**Felis catus HIBCH – 3-hydroxyisobutyryl-CoA hydrolase**

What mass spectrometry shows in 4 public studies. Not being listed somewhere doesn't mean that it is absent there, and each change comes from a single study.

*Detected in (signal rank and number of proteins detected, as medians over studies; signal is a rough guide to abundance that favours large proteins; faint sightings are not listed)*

- renal medulla | rank 230 of 2400 (1 study)
- renal cortex | rank 290 of 2600 (1 study)
- oocytes | rank 460 of 3200 (1 study)
- skeletal muscle | rank 440 of 2100 (1 study)
- brain | rank 400 of 1300 (1 study)